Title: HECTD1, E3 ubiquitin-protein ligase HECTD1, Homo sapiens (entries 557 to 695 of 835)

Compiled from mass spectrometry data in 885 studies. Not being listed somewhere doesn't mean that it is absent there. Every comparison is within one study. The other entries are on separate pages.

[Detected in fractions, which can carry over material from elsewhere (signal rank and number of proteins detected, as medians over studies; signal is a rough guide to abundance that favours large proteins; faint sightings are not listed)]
* HEK293 cells, cytosol [rank 810 of 3500 (1 study)]
* fibroblasts, nucleus (Homo sapiens with Murine respirovirus) [rank 1300 of 6600 (1 study)]
* fibroblasts, nucleus [rank 1300 of 6600 (1 study)]
* IMR-90 cells, insoluble fraction [rank 1600 of 7300 (1 study)]
* HEK293F cells, cytoplasm [rank 1500 of 5700 (1 study)]
* engineered vascular tissue, ECM-enriched extract (guanidine) [rank 1900 of 7800 (1 study)]
* K562 cells, NP-40-soluble fraction [rank 1600 of 5400 (1 study)]
* metastatic melanoma tissue, extracellular vesicles [rank 1800 of 6000 (1 study)]
* engineered vascular tissue, soluble extract [rank 2200 of 8100 (1 study)]

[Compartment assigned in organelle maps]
* cytosol [U2OS cells, Flp-In 293 cells, HEK293 cells, THP-1 cells, iNeurons, CFBE41o- cells, A549 cells]

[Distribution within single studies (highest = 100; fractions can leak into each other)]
* HCC38 cells 100, CAL-51 cells 90, MDA-MB-157 cells 75, T47D cells 71, down to HCC1419 cells 52
* liver sinusoidal endothelial cells 100, hepatic stellate cells 98, hepatocytes 32, Kupffer cells 17
* RKO cells 100, induced pluripotent stem cells 76, HT-29 cells 47
* SET-2 cells 100, UT-7 cells 78, U-937 cells 60, KG-1a cells 59, down to Kasumi-1 cells 11
* SK-MEL-1 cells 100, RPMI-7951 cells 74, A375 cells 55, SH-4 cells 54, down to G-361 cells 40
* HEK293T cells 100, CAL-33 cells 97, SK-N-AS cells 64, Jurkat cells 41
* HCT116 cells 100, RPE1 cells 84, HEK293T cells 68, U2OS cells 45
* HuH-1 cells 100, Huh7 cells 86, HepG2 cells 78, PH5CH hepatocytes 76, down to HuH-6 cells 45
* NCI-H1975 cells 100, SK-MEL-147 cells 94, NCI-H2030 cells 80, A431 cells 69, down to K562 cells 12
* Panc 10.05 cells 100, MIA PaCa-2 cells 62, PANC-1 cells 57, SW1990 cells 49, down to HPAC cells 26
* HuH-1 cells 100, Huh7 cells 86, HepG2 cells 78, PH5CH cells 75, down to Huh-6 cells 45
* ES-2 cells 100, KURAMOCHI cells 56, SK-OV-3 cells 53, JHOC-5 cells 51, down to NIH:OVCAR-3 cells 33
* bone marrow reticulocytes 100, reticulocytes 35
* MOLM-16 cells 100, NOMO-1 cells 68, K562 cells 30
* fractions of MDA-MB-231 cells: small extracellular vesicles 100, blebbisomes 78, motile vesicles 70, large extracellular vesicles 50

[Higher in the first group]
* TGS1 knockdown vs control shRNA, in human acute myeloid leukaemia cells: 1.6-fold (n=3)
* EBV infection (2 days) vs uninfected, in primary B cells isolated from human peripheral blood and cultured: 1.5-fold (n=3)
* bone marrow (immature) reticulocytes vs circulating reticulocytes, in human bone marrow reticulocytes vs human circulating reticulocytes isolated from peripheral blood: 2.7-fold (n=4)
* BT-549 triple-negative breast cancer cells vs non-tumorigenic MCF-10A cells, in human BT-549 breast cancer cells vs human MCF-10A breast epithelial cells: 2.6-fold (n=9)
* development group (neonates and infants) vs children and adults, in brain microvessels isolated from post-mortem human cortex: 2.2-fold (n=10)
* HA-tagged Orf9b expression vs mock, in TOM70 knockdown cells, in human HEK293 cells grown on galactose medium: quantified only in KD Orf9b (n=4)
* basal-out suspension culture vs Matrigel culture, both in differentiation medium for 6 days, in human jejunal enteroids derived from adult stem cells: 2.5-fold (n=4)
* chronic BRAF-inhibitor resistant vs parental, both DMSO-treated, in human K029A melanoma cells: 1.6-fold (n=3)
* pitavastatin plus GGPP vs pitavastatin alone, in BRAF-inhibitor resistant cells, in human K029A melanoma cells: 1.3-fold (n=3)
* CDS2 knockout vs control sgRNA, in human K562 leukemia cells: 1.6-fold (n=4)
* FGF2 (24 h) vs control, in human MCF-7 breast cancer cells: 1.7-fold (n=3)
* FGF4 (24 h) vs control, in human MCF-7 breast cancer cells: 1.6-fold (n=3)
* long-term estrogen-deprived (LTED) vs parental, both serum-starved and unstimulated, in human MCF7 breast cancer cells: 1.7-fold (n=3)
* MDA-MB-231 triple-negative breast cancer cells vs non-tumorigenic MCF-10A cells, in human MDA-MB-231 breast cancer cells vs human MCF-10A breast epithelial cells: 3.4-fold (n=9)
* 12 h after enzymatic dissociation vs undissociated monolayer, in human induced pluripotent stem cell-derived retinal pigment epithelium monolayers: 1.5-fold (n=3)
* 48 h after enzymatic dissociation vs undissociated monolayer, in human induced pluripotent stem cell-derived retinal pigment epithelium monolayers: 1.4-fold (n=3)
* VZV infection (48 h) vs uninfected, in human SK-N-BE2 neuroblastoma cells: 1.7-fold (n=12)
* VZV infection (22 h) vs uninfected, in human SK-N-BE2 neuroblastoma cells: 1.7-fold (n=4)

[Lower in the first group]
* 6 Gy irradiation (48 h) vs untreated, in PBRM1 knockout cells, in human 1BR3-hTERT immortalized fibroblasts: 1.4-fold (n=2)
* CR-1-31-B (10 nM, 36 h) vs DMSO, in human A375 melanoma cells: 1.6-fold (n=4)
* CR-1-31-B (10 nM, 36 h) vs DMSO, in BRAF-inhibitor-resistant human A375R melanoma cells selected with PLX4032: 1.8-fold (n=4)
* gefitinib (48 h) vs untreated, both with control siRNA, in human A431 epidermoid carcinoma cells: 1.3-fold (n=3)
* gefitinib (48 h) vs untreated, both with BCL6 siRNA, in human A431 epidermoid carcinoma cells: 1.5-fold (n=3)
* PR8 wild-type influenza A virus infection vs mock, in human A549 cells: 2.3-fold (n=6)
* PR8 virus with NS1 F103/M106 infection vs mock, in human A549 cells: 3.9-fold (n=6)
* c9+FTLD-TDP vs healthy control, in brain tissue from human donors: 2.4-fold (n=10)
* prototypic OROV BeAn infection vs mock, in brain organoids derived from human induced pluripotent stem cells: 2.6-fold (n=3)
* novel reassortant OROV infection vs mock, in brain organoids derived from human induced pluripotent stem cells: 2.4-fold (n=3)
* TWS119 (7 µmol/L) vs DMSO, in chronically stimulated human primary CD8+ T cells expanded in culture: 2.6-fold (n=3)
* day 25 vs day 0 of differentiation, in human cerebral organoids derived from stem cells: 1.6-fold (n=4)
* day 43 vs day 0 of differentiation, in human cerebral organoids derived from stem cells: 1.4-fold (n=4)
* day 70 vs day 0 of differentiation, in human cerebral organoids derived from stem cells: 1.3-fold (n=4)
* day 120 vs day 0 of differentiation, in human cerebral organoids derived from stem cells: 1.3-fold (n=4)
* cortical organoids (IDMA medium) vs undifferentiated iPSCs, in 10-week cortical organoids differentiated from human induced pluripotent stem cells vs human induced pluripotent stem cells (UCLiOO017-A-1 line): 1.8-fold (n=3)
* cortical organoids (BrainPhys medium) vs undifferentiated iPSCs, in 10-week cortical organoids differentiated from human induced pluripotent stem cells vs human induced pluripotent stem cells (UCLiOO017-A-1 line): 3.6-fold (n=3)
* Torin vs DMSO, in cultured human cells (FamC set): 1.5-fold (n=4)
* Torin vs DMSO, in cultured human cells (FamB set): 1.7-fold (n=4)
* embryoid bodies vs iPSCs, in embryoid bodies differentiated from human hi12 iPSCs vs human hi12 induced pluripotent stem cells: 1.6-fold (n=3)
* embryoid body differentiation vs undifferentiated stem cells, in embryoid bodies differentiated from human H9 embryonic stem cells vs human H9 embryonic stem cells: 1.6-fold (n=3)
* embryoid body differentiation vs undifferentiated stem cells, in embryoid bodies differentiated from human HS980 embryonic stem cells vs human HS980 embryonic stem cells: 1.6-fold (n=3)
* Barrett's esophagus vs normal esophagus, in esophageal biopsies from humans: 30-fold (n=5)
* neoplastic parenchyma vs histologically healthy acinar parenchyma, in microdissected parenchymal regions of pancreas from pancreatic ductal adenocarcinoma patients: 2.1-fold (n=9)
* miR-195-5p mimic vs negative control mimic, in human HCT116 colorectal cancer cells: 1.5-fold (n=3)
* miR-497-5p mimic vs negative control mimic, in human HCT116 colorectal cancer cells: 1.6-fold (n=3)
* doxycycline induction of GFP-TDP-43 wild type vs uninduced, in human HEK-293 cells with a doxycycline-inducible GFP-TDP-43 wild type transgene: 1.5-fold (n=4)
* hypoxia (1% O2, 1 week) vs normoxia (21% O2), in human HEK293 wild-type cells: 2.3-fold (n=3)
* doxycycline-induced SPG7 E409Q vs uninduced (DMSO), in human HEK cells with inducible His-tagged SPG7: 1.6-fold (n=5)
* HNF4A DNA-binding domain deletion vs wild type, at day 9, in hepatic progenitor cells (day 9 of differentiation) derived from human embryonic stem cells: 1.5-fold (n=4)
* narciclasine (24 h) vs DMSO, in human HMC3 microglial cells: 1.9-fold (n=3)
* Torin2 (24 h) vs DMSO, in human HMC3 microglial cells: 1.8-fold (n=3)
* PHD2 and GSTP1 double knockout vs control, in human HT29 colorectal cancer cells: 2.2-fold (n=3)
* Zika virus infection vs mock, in empty-vector control cells, in human Huh7.5 hepatoma cells transduced with lentivirus: quantified only in control mock (n=4)
* day 4 vs day 0 of neuronal differentiation, in H9 human embryonic stem cells differentiating into induced neurons by NGN2 induction: 1.4-fold (n=2)
* day 6 vs day 0 of neuronal differentiation, in H9 human embryonic stem cells differentiating into induced neurons by NGN2 induction: 1.6-fold (n=2)
* day 8 vs day 0 of neuronal differentiation, in H9 human embryonic stem cells differentiating into induced neurons by NGN2 induction: 1.5-fold (n=2)
* day 10 vs day 0 of neuronal differentiation, in H9 human embryonic stem cells differentiating into induced neurons by NGN2 induction: 1.5-fold (n=2)
* day 12 vs day 0 of neuronal differentiation, in H9 human embryonic stem cells differentiating into induced neurons by NGN2 induction: 1.6-fold (n=2)
* 9 days of differentiation vs undifferentiated iPSCs, in human iPSC-derived NGN2-induced glial-free excitatory neurons (igNeurons) differentiated from iPSCs: 1.8-fold (n=3)
* day 40 neurons vs undifferentiated iPSCs, in human iPSC-derived NGN2-induced glial-free excitatory neurons (igNeurons) differentiated from iPSCs: 1.9-fold (n=3)
* day 7 of neuronal induction vs undifferentiated iPSCs, in human iPSC-derived cells carrying doxycycline-inducible NGN2, cultured feeder-free: 2.3-fold (n=3)
* day 14 of neuronal induction vs undifferentiated iPSCs, in human iPSC-derived cells carrying doxycycline-inducible NGN2, cultured feeder-free: 2.2-fold (n=3)
* day 7 of neuronal differentiation vs undifferentiated iPSCs, in human KOLF2.1J iPSCs differentiated into neurons in culture: 2.1-fold (n=5)
* day 10 of neuronal differentiation vs undifferentiated iPSCs, in human KOLF2.1J iPSCs differentiated into neurons in culture: 1.8-fold (n=5)
* day 14 of neuronal differentiation vs undifferentiated iPSCs, in human KOLF2.1J iPSCs differentiated into neurons in culture: 2-fold (n=5)
* day 21 of neuronal differentiation vs undifferentiated iPSCs, in human KOLF2.1J iPSCs differentiated into neurons in culture: 1.8-fold (n=5)
* day 28 of neuronal differentiation vs undifferentiated iPSCs, in human KOLF2.1J iPSCs differentiated into neurons in culture: 1.8-fold (n=5)
* day 5 vs day 0 of doxycycline-induced NGN3 differentiation, in human NGN3-inducible iPSC-derived neurons (NGN3m line) differentiated in culture: 1.5-fold (n=3)
* HSV-1 (MOI 0.1, 5 days) vs mock infection, in human iPSC-derived (KOLF2.1J) neurons differentiated for 21 days: 1.5-fold (n=3)
* HSV-1 (MOI 1, 5 days) vs mock infection, in human iPSC-derived (KOLF2.1J) neurons differentiated for 21 days: 1.6-fold (n=3)
* day 4 of differentiation vs day 0 iPSCs, in human Ff-I01 iPSCs differentiated into hepatocyte-like cells in 2D culture: 1.6-fold (n=2)
* day 7 of differentiation vs day 0 iPSCs, in human Ff-I01 iPSCs differentiated into hepatocyte-like cells in 2D culture: 1.7-fold (n=3)
* day 9 of differentiation vs day 0 iPSCs, in human Ff-I01 iPSCs differentiated into hepatocyte-like cells in 2D culture: 1.5-fold (n=3)
* day 11 of differentiation vs day 0 iPSCs, in human Ff-I01 iPSCs differentiated into hepatocyte-like cells in 2D culture: 1.4-fold (n=3); this study has 2 more such comparisons
* CTL019 CAR-T cells (3 days) vs no CAR-T cells, non-targeting control, in human JeKo-1 mantle cell lymphoma cells with CRISPR activation: 2.2-fold (n=3)
* lymphocyte-rich hepatocellular carcinoma vs adjacent normal tissue, in formalin-fixed paraffin-embedded liver tissue from patients with hepatocellular carcinoma: 4.8-fold (n=13)
* LNCaP prostate cancer cells vs benign RWPE-1 cells, both in MEM, in human LNCaP prostate cancer cells vs human RWPE-1 benign prostate epithelial cells: 2.2-fold (n=3)
* compound T (48 h) vs DMSO, in human LNCaP cells: 3.3-fold (n=3)
* day 15 of differentiation vs day 0, wild type, in human LUHMES cells differentiated towards neurons in culture: 1.9-fold (n=3)
* STARD7 shRNA knockdown vs control shRNA, in human MCF7 breast cancer cells: 1.9-fold (n=3)
* tamoxifen-resistant (TAMR) vs parental, both serum-starved and unstimulated, in human MCF7 breast cancer cells: 2.3-fold (n=3)
* palbociclib (7 days) vs DMSO, in serum-containing medium, in human MDA-MB-231 breast cancer cells: 1.5-fold (n=2)
* palbociclib (7 days) vs DMSO, serum-free medium for the last 24 h, in human MDA-MB-231 breast cancer cells: 1.4-fold (n=3)
* Melbourne Medium vs conventional DMEM, both in 2D culture, in human MDA-MB-231 breast cancer cells: 1.6-fold (n=4)
* actinomycin D (18 h) vs untreated, in human MDA-MB-231 breast cancer cells: 1.5-fold (n=5)
* WEHI-092 (10 µM, 24 h) vs DMSO, in human MDA-MB-231 breast cancer cells: 2.4-fold (n=5)
* FT709 (10 µM, 24 h) vs DMSO, in human MDA-MB-231 breast cancer cells: 1.6-fold (n=4)
* WEHI-092 (10 µM, 24 h) vs DMSO, in human MDA-MB-231 breast cancer cells: 1.5-fold (n=4)
* WEHI-092 (6 h) vs DMSO, in human MDA-MB-231 breast cancer cells: 1.6-fold (n=5)
* WEHI-092 (24 h) vs DMSO, in human MDA-MB-231 breast cancer cells: 2.4-fold (n=5)
* FT709 (10 µM, 24 h) vs DMSO, in human MiaPaCa-2 pancreatic cancer cells: 1.9-fold (n=6)
* WEHI-092 (10 µM, 24 h) vs DMSO, in human MiaPaCa-2 pancreatic cancer cells: 1.6-fold (n=5)
* E14 (1 µM, 18 h) vs DMSO, in human MM.1S multiple myeloma cells: 2-fold (n=4)
* ALKAL2 with lorlatinib vs ALKAL2 alone, 24 h, in human NB1 neuroblastoma cells: 1.4-fold (n=2)
* neural progenitor cells vs pluripotent stem cells, in neural progenitor cells differentiated from human induced pluripotent stem cells vs human induced pluripotent stem cells: quantified only in iPSC (n=6)
* RMC-7977 (168 h) vs DMSO, in human PANC-1 pancreatic cancer cells: 1.8-fold (n=3)
* 5 uM brequinar (24 h) vs DMSO, in human PaTu-8902 pancreatic cancer cells: 1.6-fold (n=3)
* 500 nM brequinar (7 days) vs DMSO, in human PaTu-8902 pancreatic cancer cells: 2.3-fold (n=3)
* 5 uM brequinar (7 days) vs DMSO, in human PaTu-8902 pancreatic cancer cells: 2.8-fold (n=3)
* 5 uM brequinar (24 h) vs DMSO, in human PaTu-8988T pancreatic cancer cells: 1.9-fold (n=3)
* compound T (48 h) vs DMSO, in human PC3 cells: 1.9-fold (n=3)
* KSFM vs MEM culture medium in RWPE-1 cells, in human RWPE-1 benign prostate epithelial cells: 1.8-fold (n=3)
* retinoic acid then retinoic acid plus TPA in 3% FBS for 6 days vs undifferentiated, in human SH-SY5Y neuroblastoma cells: 1.8-fold (n=3)
* 4 days vs 0 min of differentiation, in human pluripotent stem cells differentiating into cerebral organoids: 1.5-fold (n=4)
* 8 days vs 0 min of differentiation, in human pluripotent stem cells differentiating into cerebral organoids: 1.4-fold (n=4)
* FB23-2 (8 µM, 24 h) vs DMSO, in patient-derived SU-DIPGXIII diffuse midline glioma cells: quantified only in DMSO control (n=3)
* oxaliplatin vs untreated, both with OGT knockdown, in human SW620 colorectal cancer cells: quantified only in siOGT (n=3)
* DON vs untreated, in human U1 promonocytic cells latently infected with HIV-1: 1.3-fold (n=3)
* DON plus prostratin vs untreated, in human U1 promonocytic cells latently infected with HIV-1: 1.4-fold (n=3)
* temozolomide for 3 days vs untreated, in human U251 glioblastoma cells under continuous temozolomide treatment: 1.6-fold (n=5)
* temozolomide for 6 days vs untreated, in human U251 glioblastoma cells under continuous temozolomide treatment: 1.5-fold (n=5)
* DON vs untreated, in human U937 promonocytic cells: 1.3-fold (n=3)
* DON plus prostratin vs untreated, in human U937 promonocytic cells: 1.4-fold (n=3)

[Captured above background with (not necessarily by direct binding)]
* FLAG-RSK3 pull-down vs empty FLAG vector pull-down, in anti-FLAG pull-downs from human 293GP cells: quantified only in FLAG-RSK3 (n=3)
* PIH1D1 BioID vs EGFP BioID, with FBS, in streptavidin pull-downs of BioID-labelled proteins from human Flp-In T-REx 293 cells: 6.3-fold (n=3)